# LOC100191178 GDSL esterase/lipase, Zea mays

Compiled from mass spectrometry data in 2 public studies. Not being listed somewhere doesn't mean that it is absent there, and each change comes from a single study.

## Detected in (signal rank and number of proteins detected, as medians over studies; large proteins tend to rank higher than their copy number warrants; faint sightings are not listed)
* leaf — #25 of 1500 (1 study)
* root — #750 of 1200 (1 study)

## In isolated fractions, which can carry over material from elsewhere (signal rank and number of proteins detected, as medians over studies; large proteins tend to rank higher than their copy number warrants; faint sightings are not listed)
* leaf, depleted of abundant proteins — #260 of 2100 (1 study)

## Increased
* RuBisCO-depleted leaf extracts of maize inbred B73 | drought (10 days) vs well-watered, in inbred B73 | 4.2-fold (n=3)

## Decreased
* leaves of popcorn maize seedlings of the osmotic-tolerant inbred line 1824-2 | PEG osmotic stress vs control in tolerant line | 1.6-fold (n=3)
* leaves of popcorn maize seedlings of the osmotic-sensitive inbred line 1877-3 | PEG osmotic stress vs control in sensitive line | 2.2-fold (n=3)